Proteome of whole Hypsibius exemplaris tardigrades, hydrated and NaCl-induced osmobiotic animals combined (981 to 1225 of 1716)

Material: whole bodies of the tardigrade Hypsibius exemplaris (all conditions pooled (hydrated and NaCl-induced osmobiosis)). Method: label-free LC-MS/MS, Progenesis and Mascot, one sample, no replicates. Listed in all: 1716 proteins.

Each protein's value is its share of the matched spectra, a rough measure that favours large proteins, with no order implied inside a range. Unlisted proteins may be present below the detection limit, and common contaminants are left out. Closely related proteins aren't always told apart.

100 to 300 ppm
Uncharacterized protein (BV898_00016); Collagen IV NC1 domain-containing protein (BV898_00049); Chorion peroxidase (BV898_00063); Signal peptidase complex catalytic subunit SEC11 (BV898_00070); Protein alan shepard (BV898_00076); Putative Malectin (BV898_00114); Serine protease inhibitor Kazal-type 9 (BV898_00152); Putative Ubiquilin-4 (BV898_00219); Putative Sulfotransferase 1C4 (BV898_00328); Seed maturation protein (BV898_00358); Phenylalanine-4-hydroxylase (BV898_00404); Protein SEC13 homolog (BV898_00444); Carbonic anhydrase (BV898_00490); Putative Glutathione S-transferase omega-1 (BV898_00537); Putative inositol monophosphatase 3 (BV898_00560); Phage tail protein (BV898_00587); UDP-glucuronosyltransferase (BV898_00590); Piwi-like protein 1 (BV898_00599); Signal transducer and activator of transcription (BV898_00706); Tetraspanin (BV898_00737); 1,5-anhydro-D-fructose reductase (BV898_00787); DUF2807 domain-containing protein (BV898_00800); ER membrane protein complex subunit 2 (BV898_00815); Putative Barrier-to-autointegration factor B (BV898_00836); Coiled-coil domain-containing protein 47 (BV898_01022); Protein quiver (BV898_01068); Dynein heavy chain, cytoplasmic (BV898_01073); Putative Glutathione S-transferase theta-1 (BV898_01074).
Dipeptidyl peptidase 3 (BV898_01096); ZP domain-containing protein (BV898_01139); Sucrase-isomaltase, intestinal (BV898_01290); Delta(3,5)-Delta(2,4)-dienoyl-CoA isomerase, mitochondrial (BV898_01299); Peptidylglycine monooxygenase (BV898_01364); Synaptosomal-associated protein (BV898_01404); RICIN domain-containing protein (BV898_01433); Peptidyl-prolyl cis-trans isomerase (BV898_01501); Alanine--glyoxylate aminotransferase 2-like (BV898_01541); Hva1_TUDOR domain-containing protein (BV898_01549); Saposin B-type domain-containing protein (BV898_01640); Glyoxalase domain-containing protein 4 (BV898_01641); ER membrane protein complex subunit 1 (BV898_01644); Transmembrane protein 176B (BV898_01648); MFS_1_like domain-containing protein (BV898_01652); H15 domain-containing protein (BV898_01670); GrpE protein homolog (BV898_01683); Secreted protein (BV898_01687); Anoctamin (BV898_01751); Putative Monocarboxylate transporter 9 (BV898_01775); Ubiquitin-conjugating enzyme E2 N (BV898_01825); ADP-ribosylation factor-like protein 8A (BV898_01855); Chitin-binding type-2 domain-containing protein (BV898_02002); Cathepsin L (BV898_02190); Cytochrome c oxidase assembly protein COX16 homolog, mitochondrial (BV898_02192); Protein mago nashi (BV898_02209); Aminoacyl-tRNA hydrolase (BV898_02235); Putative Gamma-interferon-inducible lysosomal thiol reductase (BV898_02293).
Transmembrane protein 231 (BV898_02310); Elongation factor Ts, mitochondrial (BV898_02397); Putative MAM and LDL-receptor class A domain-containing protein 1 (BV898_02415); Adenylate cyclase (BV898_02419); Epidermal growth factor receptor kinase substrate 8-like protein 2 (BV898_02433); UPAR/Ly6 domain-containing protein (BV898_02496); Putative Large-conductance mechanosensitive channel (BV898_02553); Putative Pyruvate dehydrogenase protein X component, mitochondrial (BV898_02562); Maestro heat-like repeat-containing protein family member 1 (BV898_02689); UPF0160 protein MYG1, mitochondrial (BV898_02715); Calcium-activated potassium channel subunit alpha-1 (BV898_02774); Putative Dehydrogenase/reductase SDR family member 11 (BV898_02883); UV excision repair protein RAD23 (BV898_03001); Putative Granulin (BV898_03109); Transmembrane 9 superfamily member (BV898_03111); Beta-N-acetylhexosaminidase (BV898_03137); Multidrug resistance protein 1 (BV898_03157); ZP domain-containing protein (BV898_03296); G_PROTEIN_RECEP_F1_2 domain-containing protein (BV898_03337); Renalase (BV898_03444); Transmembrane protein (BV898_03473); Macrophage colony-stimulating factor 1 receptor 2 (BV898_03543); Putative Alpha-2-macroglobulin receptor-associated protein (BV898_03572); Toll-interacting protein (BV898_03622); Small nuclear ribonucleoprotein E (BV898_03629); eIF-2-alpha kinase activator GCN1 (BV898_03765); Protein lap4 (BV898_03785); Uncharacterized protein (BV898_03883).
Peptidylprolyl isomerase (BV898_03944); DUF2807 domain-containing protein (BV898_04013); Secreted protein (BV898_04184); Mitotic checkpoint protein BUB3 (BV898_04290); Actin-like protein 6A (BV898_04364); Peptidase M12A domain-containing protein (BV898_04422); SUEL-type lectin domain-containing protein (BV898_04456); Putative Folate receptor gamma (BV898_04462); Aquaporin-10 (BV898_04475); Peptidase M20 domain-containing protein 2 (BV898_04653); Xaa-Pro dipeptidase (BV898_04685); Putative Serine/arginine-rich splicing factor 3 (BV898_04723); UV excision repair protein RAD23 (BV898_04735); Uncharacterized protein (BV898_04803); Mitochondrial carnitine/acylcarnitine carrier protein (BV898_04822); Actin-related protein 2/3 complex subunit 4 (BV898_04823); NADH dehydrogenase [ubiquinone] 1 beta subcomplex subunit 7 (BV898_04843); Protein argonaute-1 (BV898_04923); LYR motif-containing protein 9 (BV898_04924); Microsomal epoxide hydrolase (BV898_04950); L-fuconate dehydratase (BV898_04990); GST N-terminal domain-containing protein (BV898_05246); Casein kinase I isoform alpha (BV898_05449); N-acetyltransferase domain-containing protein (BV898_05507); Hemerythrin-like protein (BV898_05606); DUF3456 domain-containing protein (BV898_05665); Very-long-chain 3-oxoacyl-CoA reductase-B (BV898_05776); Secreted protein (BV898_05862).
Glucose-6-phosphate (BV898_06108); Phosphatidylinositol transfer protein alpha isoform (BV898_06117); Methylglutaconyl-CoA hydratase, mitochondrial (BV898_06149); Serpin B9 (BV898_06174); Membrane glycoprotein lig-1 (BV898_06284); DUF937 domain-containing protein (BV898_06294); Arylsulfatase J (BV898_06332); Leucine-rich repeat-containing protein 47 (BV898_06401); PAN domain protein (BV898_06435); H/ACA ribonucleoprotein complex subunit (BV898_06448); Putative Myotrophin (BV898_06773); von Willebrand factor A domain-containing protein (BV898_06776); Putative Skp1-related protein (BV898_06796); NADH dehydrogenase [ubiquinone] 1 alpha subcomplex subunit 10, mitochondrial (BV898_06801); Barwin domain-containing protein (BV898_06915); Serrate RNA effector molecule homolog (BV898_06928); Dihydrofolate reductase (BV898_06948); Putative LIM and SH3 domain protein Lasp (BV898_06969); Putative RNA-binding protein 15B (BV898_06996); Proliferating cell nuclear antigen (BV898_07011); Putative Dehydrogenase/reductase SDR family member 11 (BV898_07058); Putative Dehydrogenase/reductase SDR family member 11 (BV898_07061); Complex I-49kD (BV898_07078); Splicing factor U2AF subunit (BV898_07097); cGMP-dependent protein kinase (BV898_07170); Lipopolysaccharide-responsive and beige-like anchor protein (BV898_07190); GMP synthase (glutamine-hydrolyzing) (BV898_07195); Protein transport protein SEC23 (BV898_07211).
Acyloxyacyl hydrolase (BV898_07262); L-galactose dehydrogenase (BV898_07314); Tetraspanin (BV898_07373); Putative Mesoderm induction early response protein 1 (BV898_07410); Chitin-binding type-2 domain-containing protein (BV898_07417); Calcineurin B-like proteinous protein 1 (BV898_07498); Putative Sulfotransferase family cytosolic 1B member 1 (BV898_07554); Actin-related protein 2/3 complex subunit 5 (BV898_07696); SHSP domain-containing protein (BV898_07709); DUF1583 domain-containing protein (BV898_07745); Proteasome activator complex subunit 4 (BV898_07795); S4 RNA-binding domain-containing protein (BV898_07825); Putative Charged multivesicular body protein 4b (BV898_07964); EB domain-containing protein (BV898_08037); Putative Retinol dehydrogenase 13 (BV898_08042); Pirin-like protein (BV898_08065); RNA-binding protein 8A (BV898_08083); Chitin-binding type-2 domain-containing protein (BV898_08166); Chitin-binding type-2 domain-containing protein (BV898_08182); Chitin-binding type-2 domain-containing protein (BV898_08195); Tehao (BV898_08202); Hydroxymethylbilane hydrolyase [cyclizing] (BV898_08315); Protein disulfide-isomerase A5 (BV898_08320); GTP-binding protein 128up (BV898_08464); DBH-like monooxygenase protein 1 (BV898_08479); Deoxyhypusine synthase (BV898_08480); Arylsulfatase I (BV898_08584); Putative Cytosine deaminase (BV898_08605).
Putative Vesicle-associated membrane protein-associated protein A (BV898_08649); 40S ribosomal protein S28 (BV898_08655); Putative Calbindin-32 (BV898_08890); Dickkopf_N domain-containing protein (BV898_08892); Hydroxyacyl-coenzyme A dehydrogenase, mitochondrial (BV898_08956); Putative Pancreatic lipase-related protein 2 (BV898_08977); Ryanodine receptor (BV898_08999); Putative Cysteine-rich secretory protein 1 (BV898_09003); Phage tail protein (BV898_09042); Small nuclear ribonucleoprotein Sm D1 (BV898_09058); Protein dumpy-20 (BV898_09062); 26S proteasome non-ATPase regulatory subunit 8 (BV898_09203); Glycine N-methyltransferase (BV898_09213); Chromo domain-containing protein (BV898_09259); Putative Gamma-soluble NSF attachment protein (BV898_09261); 60S ribosomal protein L36 (BV898_09297); Putative Trans-1,2-dihydrobenzene-1,2-diol dehydrogenase (BV898_09401); Trans-1,2-dihydrobenzene-1,2-diol dehydrogenase (BV898_09402); Proteasome subunit beta (BV898_09428); Serine/threonine-protein kinase VRK1 (BV898_09435); Beta-hexosaminidase (BV898_09570); Eukaryotic peptide chain release factor GTP-binding subunit ERF3A (BV898_09586); Small nuclear ribonucleoprotein-associated protein (BV898_09640); Phosphoethanolamine N-methyltransferase 1 (BV898_09687); Protein sleepless (BV898_09735); WAP domain-containing protein (BV898_09852); DOMON domain-containing protein (BV898_09929); Vesicular integral-membrane protein VIP36 (BV898_09967).
UDP-glucuronosyltransferase (BV898_10030); Glutamate-gated chloride channel (BV898_10033); UDP-glucuronosyltransferase (BV898_10039); Putative Muscle LIM protein Mlp84B (BV898_10087); Putative Peflin (BV898_10120); Transmembrane protein (BV898_10243); Putative Dynactin subunit 2 (BV898_10335); Band 7 protein (BV898_10379); Solute carrier family 15 member 2 (BV898_10666); Aspartate aminotransferase (BV898_10897); ATP synthase subunit e, mitochondrial (BV898_11330); Transmembrane 9 superfamily member (BV898_11432); Putative Fragile X mental retardation syndrome-related protein 1 (BV898_11609); Putative Interferon-related developmental regulator 1 (BV898_11671); Sister chromatid cohesion protein PDS5-like protein A (BV898_11676); Putative Heterochromatin-associated protein MENT (BV898_11691); Histidine ammonia-lyase (BV898_11803); Importin-8 (BV898_11898); Nuclear migration protein nudC (BV898_11944); Carbonyl reductase (NADPH) (BV898_11975); Carbonyl reductase (NADPH) (BV898_11976); Uncharacterized protein (BV898_12005); Src substrate protein p85 (BV898_12122); Putative Glutathione S-transferase 1 (BV898_12189); Complex I-B17 (BV898_12286); Ester hydrolase C11orf54-like protein (BV898_12290); Cytochrome P450 2J6 (BV898_12468); BHLH domain-containing protein (BV898_12477).
Putative Cytochrome c oxidase subunit 6A1, mitochondrial (BV898_12583); Putative E3 SUMO-protein ligase RanBP2 (BV898_12602); Valine--tRNA ligase (BV898_12644); Basement membrane-specific heparan sulfate proteoglycan core protein-like (BV898_12734); Sorting nexin-12 (BV898_12750); Serine/threonine-protein phosphatase (BV898_12754); UDP-glucose:glycoprotein glucosyltransferase 1 (BV898_12779); Nuclear pore membrane glycoprotein 210 (BV898_12805); 5.3 kDa protein (BV898_12865); Cysteine--tRNA ligase (BV898_13073); Putative Zeatin O-xylosyltransferase (BV898_13174); Pantothenate kinase 1 (BV898_13180); Uncharacterized protein (BV898_13228); Proteasomal ubiquitin receptor ADRM1 (BV898_13420); Secreted protein (BV898_13629); Poly(U)-binding-splicing factor half pint (BV898_13796); small monomeric GTPase (BV898_13953); UPAR/Ly6 domain-containing protein (BV898_14158); Cystatin domain-containing protein (BV898_14169); U6 snRNA-associated Sm-like protein LSm3 (LSM3); U6 snRNA-associated Sm-like protein LSm8 (LSM8).